## abce1 (ATP-binding cassette sub-family E member 1), Xenopus tropicalis [Q6GL91]

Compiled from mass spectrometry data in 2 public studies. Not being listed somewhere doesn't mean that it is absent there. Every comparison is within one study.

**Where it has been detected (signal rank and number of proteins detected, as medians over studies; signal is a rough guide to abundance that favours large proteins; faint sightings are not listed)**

  embryo: rank 290 of 1900 (1 study)
  toe tip with claw: rank 720 of 2100 (1 study)
  back skin: rank 1000 of 2100 (1 study)
  toe tip: rank 1200 of 2300 (1 study)

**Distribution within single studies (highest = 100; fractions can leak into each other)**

  toe tip with claw 100, back skin 45, toe tip 31